**Pyridine nucleotides in Staphylococcus aureus nos complemented strain versus nos mutant**

A Staphylococcus aureus mutant lacking nitric oxide synthase (nos) was complemented with a copy of nos. Both strains were grown for 4 hours in tryptic soy broth lacking dextrose. NAD+, NADH, NADP+, NADPH and NMN were measured by targeted LC-MS/MS. Complementation tests whether differences seen in the mutant are due to loss of nos.

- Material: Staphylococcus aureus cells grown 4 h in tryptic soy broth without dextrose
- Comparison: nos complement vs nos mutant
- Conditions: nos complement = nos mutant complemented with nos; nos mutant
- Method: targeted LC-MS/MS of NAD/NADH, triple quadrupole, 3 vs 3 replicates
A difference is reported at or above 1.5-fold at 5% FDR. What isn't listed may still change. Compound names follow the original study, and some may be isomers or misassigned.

Of 5 compounds compared, 3 were higher and none lower in “nos complement” than in “nos mutant”.

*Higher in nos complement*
- NADH  3.5-fold, 3/3 agree
- NMN  2.1-fold, 3/3 agree
- NAD+  1.6-fold, 3/3 agree

Restoring nos raises NADH most, with smaller increases in NMN and NAD+. This is consistent with loss of nos lowering NADH. A complementing copy may be expressed at a different level from the native gene.